Proteome response of human U937 promonocytic cells to the glutamine antagonist DON [1-309 of 927]

U937 is a human promonocytic lymphoma line and the uninfected parent of the latently HIV-1-infected U1 clone. DON (6-diazo-5-oxo-L-norleucine) is a glutamine analogue that irreversibly inhibits glutaminase and glutamine-dependent amidotransferases, blocking glutaminolysis and parts of nucleotide synthesis. Cells were treated with 12.5 µM DON for 48 h and compared with untreated cells.

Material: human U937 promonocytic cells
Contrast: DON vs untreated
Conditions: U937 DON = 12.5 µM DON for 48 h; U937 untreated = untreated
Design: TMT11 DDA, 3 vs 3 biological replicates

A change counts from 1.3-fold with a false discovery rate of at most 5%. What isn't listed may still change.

Of 6453 proteins compared, 439 were higher and 488 lower in “U937 DON” than in “U937 untreated”.

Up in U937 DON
ABHD3 Phospholipase ABHD3 [Q8WU67] — 2.9x, 3/3 agree
PLIN2 Perilipin-2 [Q99541] — 2.8x, 3/3 agree
JUN Transcription factor Jun [P05412] — 2.7x, 3/3 agree
H3-7 Histone H3-7 [Q5TEC6] — 2.6x, 3/3 agree
ATF3 Cyclic AMP-dependent transcription factor ATF-3 [P18847] — 2.5x, 3/3 agree
HAO1 2-Hydroxyacid oxidase 1 [Q9UJM8] — 2.5x, 3/3 agree
CKAP2 Cytoskeleton-associated protein 2 [Q8WWK9] — 2.4x, 3/3 agree
SGO1 Shugoshin 1 [Q5FBB7] — 2.3x, 2/2 agree
SELENOH Selenoprotein H [Q8IZQ5] — 2.2x, 3/3 agree
PIGO GPI ethanolamine phosphate transferase 3, catalytic subunit [Q8TEQ8] — 2x, 2/2 agree
KIF18B Kinesin-like protein KIF18B [Q86Y91] — 2x, 3/3 agree
SOD2 Superoxide dismutase [Mn], mitochondrial [P04179] — 2x, 3/3 agree
ADGRA2 Adhesion G protein-coupled receptor A2 [Q96PE1] — 1.9x, 3/3 agree
ITGAX Integrin alpha-X [P20702] — 1.9x, 2/2 agree
MUTYH Adenine DNA glycosylase [Q9UIF7] — 1.9x, 3/3 agree
H1-0 Histone H1.0 [P07305] — 1.9x, 3/3 agree
ABHD17C Alpha/beta hydrolase domain-containing protein 17C [Q6PCB6] — 1.9x, 3/3 agree
RRN3 RNA polymerase I-specific transcription initiation factor RRN3 [Q9NYV6] — 1.9x, 3/3 agree
FSD1L FSD1-like protein [Q9BXM9] — 1.9x, 3/3 agree
ZNF512 Zinc finger protein 512 [Q96ME7] — 1.8x, 3/3 agree
BCAP29 B-cell receptor-associated protein 29 [Q9UHQ4] — 1.8x, 3/3 agree
RRM2 Ribonucleoside-diphosphate reductase subunit M2 [P31350] — 1.8x, 3/3 agree
XPC DNA repair protein complementing XP-C cells [Q01831] — 1.8x, 3/3 agree
CPNE4 Copine-4 [Q96A23] — 1.8x, 3/3 agree
SUV39H2 Histone-lysine N-methyltransferase SUV39H2 [Q9H5I1] — 1.8x, 3/3 agree
ABHD12 Lysophosphatidylserine lipase ABHD12 [Q8N2K0] — 1.8x, 3/3 agree
TMEM43 Transmembrane protein 43 [Q9BTV4] — 1.8x, 3/3 agree
SCO2 Protein SCO2 homolog, mitochondrial [O43819] — 1.8x, 3/3 agree
GPX1 Glutathione peroxidase 1 [P07203] — 1.8x, 3/3 agree
GPX4 Phospholipid hydroperoxide glutathione peroxidase GPX4 [P36969] — 1.8x, 3/3 agree
MYO1D Unconventional myosin-Id [O94832] — 1.7x, 3/3 agree
CDCA5 Sororin [Q96FF9] — 1.7x, 3/3 agree
TOP1 DNA topoisomerase 1 [P11387] — 1.7x, 3/3 agree
BTN2A1 Butyrophilin subfamily 2 member A1 [Q7KYR7] — 1.7x, 3/3 agree
MACROH2A1 Core histone macro-H2A.1 [O75367] — 1.7x, 3/3 agree
CBX8 Chromobox protein homolog 8 [Q9HC52] — 1.7x, 3/3 agree
MTHFS 5-formyltetrahydrofolate cyclo-ligase [P49914] — 1.7x, 3/3 agree
SEC61B Protein transport protein Sec61 subunit beta [P60468] — 1.7x, 3/3 agree
CSGALNACT2 Chondroitin sulfate N-acetylgalactosaminyltransferase 2 [Q8N6G5] — 1.7x, 3/3 agree
MT-CO2 Cytochrome c oxidase subunit 2 [P00403] — 1.7x, 3/3 agree
PLEKHF1 Pleckstrin homology domain-containing family F member 1 [Q96S99] — 1.7x, 3/3 agree
TOP2A DNA topoisomerase 2-alpha [P11388] — 1.7x, 3/3 agree
LRRC58 Leucine-rich repeat-containing protein 58 [Q96CX6] — 1.7x, 3/3 agree
RELB Transcription factor RelB [Q01201] — 1.7x, 2/2 agree
BANF1 Barrier-to-autointegration factor [O75531] — 1.7x, 3/3 agree
METTL18 Histidine protein methyltransferase 1 homolog [O95568] — 1.7x, 3/3 agree
TFAM Transcription factor A, mitochondrial [Q00059] — 1.7x, 3/3 agree
HP1BP3 Heterochromatin protein 1-binding protein 3 [Q5SSJ5] — 1.7x, 3/3 agree
IFI35 Interferon-induced 35 kDa protein [P80217] — 1.7x, 3/3 agree
HINT2 Adenosine 5'-monophosphoramidase HINT2 [Q9BX68] — 1.7x, 3/3 agree
IFI16 Gamma-interferon-inducible protein 16 [Q16666] — 1.7x, 3/3 agree
DNAH9 Dynein axonemal heavy chain 9 [Q9NYC9] — 1.7x, 3/3 agree
RFC1 Replication factor C subunit 1 [P35251] — 1.6x, 3/3 agree
HPCA Neuron-specific calcium-binding protein hippocalcin [P84074] — 1.6x, 2/2 agree
SQSTM1 Sequestosome-1 [Q13501] — 1.6x, 3/3 agree
CD38 ADP-ribosyl cyclase/cyclic ADP-ribose hydrolase 1 [P28907] — 1.6x, 3/3 agree
EPDR1 Mammalian ependymin-related protein 1 [Q9UM22] — 1.6x, 3/3 agree
PRAF2 PRA1 family protein 2 [O60831] — 1.6x, 3/3 agree
CISD2 CDGSH iron-sulfur domain-containing protein 2 [Q8N5K1] — 1.6x, 3/3 agree
DONSON Protein downstream neighbor of Son [Q9NYP3] — 1.6x, 2/2 agree
TEFM Transcription elongation factor, mitochondrial [Q96QE5] — 1.6x, 2/2 agree
DDOST Dolichyl-diphosphooligosaccharide--protein glycosyltransferase 48 kDa subunit [P39656] — 1.6x, 3/3 agree
H4C1 Histone H4 [P62805] — 1.6x, 3/3 agree
SURF1 Surfeit locus protein 1 [Q15526] — 1.6x, 3/3 agree
BAZ1B Tyrosine-protein kinase BAZ1B [Q9UIG0] — 1.6x, 3/3 agree
CYP2S1 Cytochrome P450 2S1 [Q96SQ9] — 1.6x, 3/3 agree
NMI N-myc-interactor [Q13287] — 1.6x, 3/3 agree
CDS2 Phosphatidate cytidylyltransferase 2 [O95674] — 1.6x, 3/3 agree
RAP2B Ras-related protein Rap-2b [P61225] — 1.6x, 3/3 agree
PCBD2 Pterin-4-alpha-carbinolamine dehydratase 2 [Q9H0N5] — 1.6x, 3/3 agree
TRIM59 Tripartite motif-containing protein 59 [Q8IWR1] — 1.6x, 3/3 agree
ZDHHC17 Palmitoyltransferase ZDHHC17 [Q8IUH5] — 1.6x, 3/3 agree
HACD4 Very-long-chain (3R)-3-hydroxyacyl-CoA dehydratase 4 [Q5VWC8] — 1.6x, 3/3 agree
CYP20A1 Cytochrome P450 20A1 [Q6UW02] — 1.6x, 3/3 agree
NCEH1 Neutral cholesterol ester hydrolase 1 [Q6PIU2] — 1.6x, 3/3 agree
TMX1 Thioredoxin-related transmembrane protein 1 [Q9H3N1] — 1.6x, 3/3 agree
H1-5 Histone H1.5 [P16401] — 1.6x, 3/3 agree
MRTFA Myocardin-related transcription factor A [Q969V6] — 1.6x, 3/3 agree
GPAA1 GPI-anchor transamidase component GPAA1 [O43292] — 1.6x, 3/3 agree
SCCPDH Saccharopine dehydrogenase-like oxidoreductase [Q8NBX0] — 1.6x, 3/3 agree
RPN2 Dolichyl-diphosphooligosaccharide--protein glycosyltransferase subunit 2 [P04844] — 1.6x, 3/3 agree
SLC30A1 Proton-coupled zinc antiporter SLC30A1 [Q9Y6M5] — 1.6x, 2/2 agree
KIFC1 Kinesin-like protein KIFC1 [Q9BW19] — 1.6x, 3/3 agree
PRKCSH Glucosidase 2 subunit beta [P14314] — 1.6x, 3/3 agree
H1-3 Histone H1.3 [P16402] — 1.6x, 3/3 agree
ALG9 Alpha-1,2-mannosyltransferase ALG9 [Q9H6U8] — 1.6x, 3/3 agree
AK3 GTP:AMP phosphotransferase AK3, mitochondrial [Q9UIJ7] — 1.6x, 3/3 agree
RAB7B Ras-related protein Rab-7b [Q96AH8] — 1.6x, 3/3 agree
SRBD1 S1 RNA-binding domain-containing protein 1 [Q8N5C6] — 1.6x, 3/3 agree
FAAH Fatty-acid amide hydrolase 1 [O00519] — 1.6x, 3/3 agree
DAD1 Dolichyl-diphosphooligosaccharide--protein glycosyltransferase subunit DAD1 [P61803] — 1.6x, 3/3 agree
LAMP1 Lysosome-associated membrane glycoprotein 1 [P11279] — 1.6x, 3/3 agree
NRM Nurim [Q8IXM6] — 1.6x, 3/3 agree
MBD1 Methyl-CpG-binding domain protein 1 [Q9UIS9] — 1.6x, 3/3 agree
TOP2B DNA topoisomerase 2-beta [Q02880] — 1.5x, 3/3 agree
HCK Tyrosine-protein kinase HCK [P08631] — 1.5x, 3/3 agree
SEC11C Signal peptidase complex catalytic subunit SEC11C [Q9BY50] — 1.5x, 3/3 agree
GOT2 Aspartate aminotransferase, mitochondrial [P00505] — 1.5x, 3/3 agree
NEMP1 Nuclear envelope integral membrane protein 1 [O14524] — 1.5x, 3/3 agree
GLIPR2 Golgi-associated plant pathogenesis-related protein 1 [Q9H4G4] — 1.5x, 3/3 agree
BRI3BP BRI3-binding protein [Q8WY22] — 1.5x, 3/3 agree
ERMP1 Endoplasmic reticulum metallopeptidase 1 [Q7Z2K6] — 1.5x, 3/3 agree
OGT UDP-N-acetylglucosamine--peptide N-acetylglucosaminyltransferase 110 kDa subunit [O15294] — 1.5x, 3/3 agree
CGAS Cyclic GMP-AMP synthase [Q8N884] — 1.5x, 3/3 agree
VRK1 Serine/threonine-protein kinase VRK1 [Q99986] — 1.5x, 3/3 agree
ERGIC1 Endoplasmic reticulum-Golgi intermediate compartment protein 1 [Q969X5] — 1.5x, 3/3 agree
GHDC GH3 domain-containing protein [Q8N2G8] — 1.5x, 3/3 agree
APMAP Adipocyte plasma membrane-associated protein [Q9HDC9] — 1.5x, 3/3 agree
FCAR Immunoglobulin alpha Fc receptor [P24071] — 1.5x, 3/3 agree
CDYL2 Chromodomain Y-like protein 2 [Q8N8U2] — 1.5x, 3/3 agree
NCF1 Neutrophil cytosol factor 1 [P14598] — 1.5x, 2/2 agree
DHRS7 Dehydrogenase/reductase SDR family member 7 [Q9Y394] — 1.5x, 3/3 agree
ALG11 GDP-Man:Man(3)GlcNAc(2)-PP-Dol alpha-1,2-mannosyltransferase [Q2TAA5] — 1.5x, 3/3 agree
CAMK1 Calcium/calmodulin-dependent protein kinase type 1 [Q14012] — 1.5x, 3/3 agree
TMX3 Protein disulfide-isomerase TMX3 [Q96JJ7] — 1.5x, 3/3 agree
CENPC Centromere protein C [Q03188] — 1.5x, 3/3 agree
NT5DC2 5'-nucleotidase domain-containing protein 2 [Q9H857] — 1.5x, 3/3 agree
CALCOCO1 Calcium-binding and coiled-coil domain-containing protein 1 [Q9P1Z2] — 1.5x, 3/3 agree
TMEM41A Transmembrane protein 41A [Q96HV5] — 1.5x, 3/3 agree
ZMPSTE24 CAAX prenyl protease 1 homolog [O75844] — 1.5x, 3/3 agree
ABHD10 Palmitoyl-protein thioesterase ABHD10, mitochondrial [Q9NUJ1] — 1.5x, 3/3 agree
ARL13B ADP-ribosylation factor-like protein 13B [Q3SXY8] — 1.5x, 2/2 agree
ALG5 Dolichyl-phosphate beta-glucosyltransferase [Q9Y673] — 1.5x, 3/3 agree
SPCS2 Signal peptidase complex subunit 2 [Q15005] — 1.5x, 3/3 agree
DECR1 2,4-dienoyl-CoA reductase [(3E)-enoyl-CoA-producing], mitochondrial [Q16698] — 1.5x, 3/3 agree
MPDU1 Mannose-P-dolichol utilization defect 1 protein [O75352] — 1.5x, 3/3 agree
IMMT MICOS complex subunit MIC60 [Q16891] — 1.5x, 3/3 agree
CASC3 Protein CASC3 [O15234] — 1.5x, 3/3 agree
CNP 2',3'-cyclic-nucleotide 3'-phosphodiesterase [P09543] — 1.5x, 3/3 agree
TP53RK EKC/KEOPS complex subunit TP53RK [Q96S44] — 1.5x, 3/3 agree
KIF23 Kinesin-like protein KIF23 [Q02241] — 1.5x, 3/3 agree
HSD17B11 Estradiol 17-beta-dehydrogenase 11 [Q8NBQ5] — 1.5x, 3/3 agree
HSDL1 Inactive hydroxysteroid dehydrogenase-like protein 1 [Q3SXM5] — 1.5x, 3/3 agree
GIMAP1 GTPase IMAP family member 1 [Q8WWP7] — 1.5x, 3/3 agree
SAMM50 Sorting and assembly machinery component 50 homolog [Q9Y512] — 1.5x, 3/3 agree
SRPRB Signal recognition particle receptor subunit beta [Q9Y5M8] — 1.5x, 3/3 agree
DDAH2 Putative hydrolase DDAH2 [O95865] — 1.5x, 3/3 agree
MYO1G Unconventional myosin-Ig [B0I1T2] — 1.5x, 3/3 agree
TMED10 Transmembrane emp24 domain-containing protein 10 [P49755] — 1.5x, 3/3 agree
TMEM147 BOS complex subunit TMEM147 [Q9BVK8] — 1.5x, 3/3 agree
HSPA5 Endoplasmic reticulum chaperone BiP [P11021] — 1.5x, 3/3 agree
DTWD1 tRNA-uridine aminocarboxypropyltransferase 1 [Q8N5C7] — 1.5x, 3/3 agree
ICMT Protein-S-isoprenylcysteine O-methyltransferase [O60725] — 1.5x, 3/3 agree
DNAJC19 Mitochondrial import inner membrane translocase subunit TIM14 [Q96DA6] — 1.5x, 3/3 agree
SLC27A3 Long-chain fatty acid transport protein 3 [Q5K4L6] — 1.5x, 3/3 agree
TSPO Translocator protein [P30536] — 1.5x, 3/3 agree
E2F8 Transcription factor E2F8 [A0AVK6] — 1.5x, 3/3 agree
PHGDH D-3-phosphoglycerate dehydrogenase [O43175] — 1.5x, 3/3 agree
TMEM63A Mechanosensitive cation channel TMEM63A [O94886] — 1.5x, 3/3 agree
BCKDHB 2-oxoisovalerate dehydrogenase subunit beta, mitochondrial [P21953] — 1.5x, 3/3 agree
QSOX2 Sulfhydryl oxidase 2 [Q6ZRP7] — 1.5x, 3/3 agree
CISD1 CDGSH iron-sulfur domain-containing protein 1 [Q9NZ45] — 1.5x, 3/3 agree
DGKE Diacylglycerol kinase epsilon [P52429] — 1.5x, 3/3 agree
TXNL4B Thioredoxin-like protein 4B [Q9NX01] — 1.5x, 3/3 agree

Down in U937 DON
FAU Ubiquitin-like FUBI-ribosomal protein eS30 fusion protein [P62861] — 4.3x, 3/3 agree
SERF2 Small EDRK-rich factor 2 [P84101] — 4.2x, 3/3 agree
RPL36A Large ribosomal subunit protein eL42 [P83881] — 4.2x, 3/3 agree
LLPH Protein LLP homolog [Q9BRT6] — 3.4x, 3/3 agree
ZFAND6 AN1-type zinc finger protein 6 [Q6FIF0] — 3.4x, 3/3 agree
LTV1 Protein LTV1 homolog [Q96GA3] — 3.3x, 3/3 agree
BST2 Bone marrow stromal antigen 2 [Q10589] — 3.3x, 3/3 agree
SCD Stearoyl-CoA desaturase [O00767] — 3.1x, 3/3 agree
PDCD4 Programmed cell death protein 4 [Q53EL6] — 2.9x, 3/3 agree
MEX3C RNA-binding E3 ubiquitin-protein ligase MEX3C [Q5U5Q3] — 2.9x, 2/2 agree
PAIP2 Polyadenylate-binding protein-interacting protein 2 [Q9BPZ3] — 2.8x, 3/3 agree
PJA2 E3 ubiquitin-protein ligase Praja-2 [O43164] — 2.8x, 3/3 agree
TRANK1 TPR and ankyrin repeat-containing protein 1 [O15050] — 2.8x, 2/2 agree
RPL36AL Ribosomal protein eL42-like [Q969Q0] — 2.7x, 3/3 agree
FADS2 Acyl-CoA 6-desaturase [O95864] — 2.6x, 3/3 agree
CUEDC2 CUE domain-containing protein 2 [Q9H467] — 2.6x, 3/3 agree
TIMM8B Mitochondrial import inner membrane translocase subunit Tim8 B [Q9Y5J9] — 2.6x, 3/3 agree
EBNA1BP2 Probable rRNA-processing protein EBP2 [Q99848] — 2.5x, 3/3 agree
PTMA Prothymosin alpha [P06454] — 2.5x, 3/3 agree
RIOK2 Serine/threonine-protein kinase RIO2 [Q9BVS4] — 2.5x, 3/3 agree
RSL1D1 Ribosomal L1 domain-containing protein 1 [O76021] — 2.5x, 3/3 agree
OBI1 ORC ubiquitin ligase 1 [Q5W0B1] — 2.4x, 3/3 agree
ZNF706 Zinc finger protein 706 [Q9Y5V0] — 2.3x, 3/3 agree
NSA2 Ribosome biogenesis protein NSA2 homolog [O95478] — 2.3x, 3/3 agree
GNL3 Guanine nucleotide-binding protein-like 3 [Q9BVP2] — 2.3x, 3/3 agree
CLEC11A C-type lectin domain family 11 member A [Q9Y240] — 2.3x, 2/2 agree
NOL7 U3 small nucleolar RNA-associated protein NOL7 [Q9UMY1] — 2.2x, 3/3 agree
HAUS8 HAUS augmin-like complex subunit 8 [Q9BT25] — 2.2x, 3/3 agree
IGFBP2 Insulin-like growth factor-binding protein 2 [P18065] — 2.2x, 3/3 agree
RNF181 E3 ubiquitin-protein ligase RNF181 [Q9P0P0] — 2.2x, 3/3 agree
BRIX1 Ribosome biogenesis protein BRX1 homolog [Q8TDN6] — 2.2x, 3/3 agree
SURF6 Surfeit locus protein 6 [O75683] — 2.2x, 3/3 agree
HMGCS1 Hydroxymethylglutaryl-CoA synthase, cytoplasmic [Q01581] — 2.1x, 3/3 agree
LRPAP1 Alpha-2-macroglobulin receptor-associated protein [P30533] — 2.1x, 3/3 agree
HLTF Helicase-like transcription factor [Q14527] — 2.1x, 3/3 agree
LIX1L LIX1-like protein [Q8IVB5] — 2.1x, 2/2 agree
DDX27 Probable ATP-dependent RNA helicase DDX27 [Q96GQ7] — 2.1x, 3/3 agree
BYSL Bystin [Q13895] — 2.1x, 3/3 agree
IVNS1ABP Influenza virus NS1A-binding protein [Q9Y6Y0] — 2.1x, 3/3 agree
MPHOSPH10 U3 small nucleolar ribonucleoprotein protein MPP10 [O00566] — 2.1x, 3/3 agree
JPT1 Jupiter microtubule associated homolog 1 [Q9UK76] — 2.1x, 3/3 agree
NOP16 Nucleolar protein 16 [Q9Y3C1] — 2x, 3/3 agree
UTP3 Something about silencing protein 10 [Q9NQZ2] — 2x, 3/3 agree
FDFT1 Squalene synthase [P37268] — 2x, 3/3 agree
UTP14A U3 small nucleolar RNA-associated protein 14 homolog A [Q9BVJ6] — 2x, 3/3 agree
CHCHD2 Coiled-coil-helix-coiled-coil-helix domain-containing protein 2 [Q9Y6H1] — 2x, 3/3 agree
BMS1 Ribosome biogenesis protein BMS1 homolog [Q14692] — 2x, 3/3 agree
NXF3 Nuclear RNA export factor 3 [Q9H4D5] — 2x, 2/2 agree
EEF2K Eukaryotic elongation factor 2 kinase [O00418] — 2x, 3/3 agree
ZFAND5 AN1-type zinc finger protein 5 [O76080] — 2x, 3/3 agree
NACA Nascent polypeptide-associated complex subunit alpha [Q13765] — 2x, 3/3 agree
UTP6 U3 small nucleolar RNA-associated protein 6 homolog [Q9NYH9] — 2x, 3/3 agree
BTF3 Transcription factor BTF3 [P20290] — 1.9x, 3/3 agree
EIF4H Eukaryotic translation initiation factor 4H [Q15056] — 1.9x, 3/3 agree
ZNF106 Zinc finger protein 106 [Q9H2Y7] — 1.9x, 3/3 agree
RNF220 E3 ubiquitin-protein ligase RNF220 [Q5VTB9] — 1.9x, 3/3 agree
MAF1 Repressor of RNA polymerase III transcription MAF1 homolog [Q9H063] — 1.9x, 3/3 agree
CD93 Complement component C1q receptor [Q9NPY3] — 1.9x, 3/3 agree
LRPPRC Leucine-rich PPR motif-containing protein, mitochondrial [P42704] — 1.9x, 3/3 agree
IFNGR1 Interferon gamma receptor 1 [P15260] — 1.9x, 3/3 agree
TTK Dual specificity protein kinase TTK [P33981] — 1.9x, 3/3 agree
MARCKS Myristoylated alanine-rich C-kinase substrate [P29966] — 1.9x, 3/3 agree
TMSB10 Thymosin beta-10 [P63313] — 1.9x, 3/3 agree
PNO1 RNA-binding protein PNO1 [Q9NRX1] — 1.9x, 3/3 agree
TCF12 Transcription factor 12 [Q99081] — 1.9x, 3/3 agree
HSBP1 Heat shock factor-binding protein 1 [O75506] — 1.8x, 3/3 agree
ZFAND3 AN1-type zinc finger protein 3 [Q9H8U3] — 1.8x, 3/3 agree
CCDC59 Thyroid transcription factor 1-associated protein 26 [Q9P031] — 1.8x, 2/2 agree
DHPS Deoxyhypusine synthase [P49366] — 1.8x, 3/3 agree
CD4 T-cell surface glycoprotein CD4 [P01730] — 1.8x, 3/3 agree
CST3 Cystatin-C [P01034] — 1.8x, 3/3 agree
NOL12 Nucleolar protein 12 [Q9UGY1] — 1.8x, 3/3 agree
KIAA1143 Uncharacterized protein KIAA1143 [Q96AT1] — 1.8x, 3/3 agree
COX17 Cytochrome c oxidase copper chaperone [Q14061] — 1.8x, 3/3 agree
DNAJB6 DnaJ homolog subfamily B member 6 [O75190] — 1.8x, 3/3 agree
RPF1 Ribosome production factor 1 [Q9H9Y2] — 1.8x, 3/3 agree
TFAP4 Transcription factor AP-4 [Q01664] — 1.8x, 3/3 agree
GLUL Glutamine synthetase [P15104] — 1.8x, 3/3 agree
C9orf78 Splicing factor C9orf78 [Q9NZ63] — 1.8x, 3/3 agree
SHKBP1 SH3KBP1-binding protein 1 [Q8TBC3] — 1.8x, 3/3 agree
RPL15 Large ribosomal subunit protein eL15 [P61313] — 1.8x, 3/3 agree
TCF3 Transcription factor E2-alpha [P15923] — 1.8x, 2/2 agree
CENPH Centromere protein H [Q9H3R5] — 1.8x, 3/3 agree
DCAF12 DDB1- and CUL4-associated factor 12 [Q5T6F0] — 1.7x, 2/2 agree
DDX54 ATP-dependent RNA helicase DDX54 [Q8TDD1] — 1.7x, 3/3 agree
SNX20 Sorting nexin-20 [Q7Z614] — 1.7x, 3/3 agree
RFLNB Refilin-B [Q8N5W9] — 1.7x, 3/3 agree
BACH1 Transcription regulator protein BACH1 [O14867] — 1.7x, 3/3 agree
TMSB4X Thymosin beta-4 [P62328] — 1.7x, 3/3 agree
SSNA1 Microtubule nucleation factor SSNA1 [O43805] — 1.7x, 3/3 agree
LYSMD2 LysM and putative peptidoglycan-binding domain-containing protein 2 [Q8IV50] — 1.7x, 3/3 agree
RBM3 RNA-binding protein 3 [P98179] — 1.7x, 3/3 agree
WDR46 WD repeat-containing protein 46 [O15213] — 1.7x, 3/3 agree
FCF1 rRNA-processing protein FCF1 homolog [Q9Y324] — 1.7x, 3/3 agree
NOP14 Nucleolar protein 14 [P78316] — 1.7x, 3/3 agree
DDX56 Probable ATP-dependent RNA helicase DDX56 [Q9NY93] — 1.7x, 3/3 agree
BRD2 Bromodomain-containing protein 2 [P25440] — 1.7x, 3/3 agree
DNA2 DNA replication ATP-dependent helicase/nuclease DNA2 [P51530] — 1.7x, 3/3 agree
SLIRP SRA stem-loop-interacting RNA-binding protein, mitochondrial [Q9GZT3] — 1.7x, 3/3 agree
RPL19 Large ribosomal subunit protein eL19 [P84098] — 1.7x, 3/3 agree
MID1IP1 Mid1-interacting protein 1 [Q9NPA3] — 1.7x, 3/3 agree
GATAD2B Transcriptional repressor p66-beta [Q8WXI9] — 1.7x, 3/3 agree
OAT Ornithine aminotransferase, mitochondrial [P04181] — 1.7x, 3/3 agree
SLCO4A1 Solute carrier organic anion transporter family member 4A1 [Q96BD0] — 1.7x, 2/2 agree
IREB2 Iron-responsive element-binding protein 2 [P48200] — 1.7x, 3/3 agree
OGA Protein O-GlcNAcase [O60502] — 1.7x, 3/3 agree
RRM1 Ribonucleoside-diphosphate reductase large subunit [P23921] — 1.7x, 3/3 agree
CSNK1E Casein kinase I isoform epsilon [P49674] — 1.7x, 2/2 agree
SDF4 45 kDa calcium-binding protein [Q9BRK5] — 1.7x, 3/3 agree
MBP Myelin basic protein [P02686] — 1.7x, 3/3 agree
ZC3H11B Zinc finger CCCH domain-containing protein 11B [A0A1B0GTU1] — 1.7x, 2/2 agree
PLK1 Serine/threonine-protein kinase PLK1 [P53350] — 1.7x, 3/3 agree
RPS27A Ubiquitin-ribosomal protein eS31 fusion protein [P62979] — 1.7x, 3/3 agree
BCOR BCL-6 corepressor [Q6W2J9] — 1.7x, 3/3 agree
SSH2 Protein phosphatase Slingshot homolog 2 [Q76I76] — 1.6x, 3/3 agree
MCRIP1 Mapk-regulated corepressor-interacting protein 1 [C9JLW8] — 1.6x, 3/3 agree
TRIAP1 TP53-regulated inhibitor of apoptosis 1 [O43715] — 1.6x, 3/3 agree
MTDH Protein LYRIC [Q86UE4] — 1.6x, 3/3 agree
ERAL1 GTPase Era, mitochondrial [O75616] — 1.6x, 3/3 agree
LAMC1 Laminin subunit gamma-1 [P11047] — 1.6x, 2/2 agree
PKLR Pyruvate kinase PKLR [P30613] — 1.6x, 3/3 agree
RRP12 RRP12-like protein [Q5JTH9] — 1.6x, 3/3 agree
KPNA2 Importin subunit alpha-1 [P52292] — 1.6x, 3/3 agree
PSEN1 Presenilin-1 [P49768] — 1.6x, 3/3 agree
ZC4H2 Zinc finger C4H2 domain-containing protein [Q9NQZ6] — 1.6x, 3/3 agree
SDCCAG8 Serologically defined colon cancer antigen 8 [Q86SQ7] — 1.6x, 3/3 agree
ARL6IP4 ADP-ribosylation factor-like protein 6-interacting protein 4 [Q66PJ3] — 1.6x, 3/3 agree
CAMKK2 Calcium/calmodulin-dependent protein kinase kinase 2 [Q96RR4] — 1.6x, 3/3 agree
REEP5 Receptor expression-enhancing protein 5 [Q00765] — 1.6x, 3/3 agree
RPL37 Large ribosomal subunit protein eL37 [P61927] — 1.6x, 3/3 agree
FCGRT IgG receptor FcRn large subunit p51 [P55899] — 1.6x, 3/3 agree
HMMR Hyaluronan mediated motility receptor [O75330] — 1.6x, 3/3 agree
RPS29 Small ribosomal subunit protein uS14 [P62273] — 1.6x, 3/3 agree
RCL1 RNA 3'-terminal phosphate cyclase-like protein [Q9Y2P8] — 1.6x, 3/3 agree
CAPRIN1 Caprin-1 [Q14444] — 1.6x, 3/3 agree
SLX9 Ribosome biogenesis protein SLX9 homolog [Q9NSI2] — 1.6x, 3/3 agree
NOL6 Nucleolar protein 6 [Q9H6R4] — 1.6x, 3/3 agree
CHTOP Chromatin target of PRMT1 protein [Q9Y3Y2] — 1.6x, 3/3 agree
RPS21 Small ribosomal subunit protein eS21 [P63220] — 1.6x, 3/3 agree
IRF2BP2 Interferon regulatory factor 2-binding protein 2 [Q7Z5L9] — 1.6x, 3/3 agree
RPS13 Small ribosomal subunit protein uS15 [P62277] — 1.6x, 3/3 agree
DNTTIP2 Deoxynucleotidyltransferase terminal-interacting protein 2 [Q5QJE6] — 1.6x, 3/3 agree
RPS19 Small ribosomal subunit protein eS19 [P39019] — 1.6x, 3/3 agree
ZCCHC9 Zinc finger CCHC domain-containing protein 9 [Q8N567] — 1.6x, 3/3 agree
PDAP1 28 kDa heat- and acid-stable phosphoprotein [Q13442] — 1.6x, 3/3 agree
RASSF4 Ras association domain-containing protein 4 [Q9H2L5] — 1.6x, 2/2 agree
FBXO3 F-box only protein 3 [Q9UK99] — 1.6x, 3/3 agree
EIF4B Eukaryotic translation initiation factor 4B [P23588] — 1.6x, 3/3 agree
GSDMA Gasdermin-A [Q96QA5] — 1.6x, 3/3 agree
RPL4 Large ribosomal subunit protein uL4 [P36578] — 1.6x, 3/3 agree
GPATCH4 G patch domain-containing protein 4 [Q5T3I0] — 1.6x, 3/3 agree
NOPCHAP1 NOP protein chaperone 1 [Q8N5I9] — 1.6x, 3/3 agree
RPS9 Small ribosomal subunit protein uS4 [P46781] — 1.6x, 3/3 agree
CCDC12 Coiled-coil domain-containing protein 12 [Q8WUD4] — 1.6x, 3/3 agree
UBOX5 RING finger protein 37 [O94941] — 1.6x, 3/3 agree

Ribosome biogenesis factors (LTV1, NOL7, GNL3, RIOK2, RSL1D1, NSA2, EBNA1BP2) and the ribosomal proteins FAU and RPL36A decrease, together with the desaturases SCD and FADS2. The antioxidant enzymes SOD2 and GPX1, perilipin-2 and the linker histones H1.0 and H1.5 increase.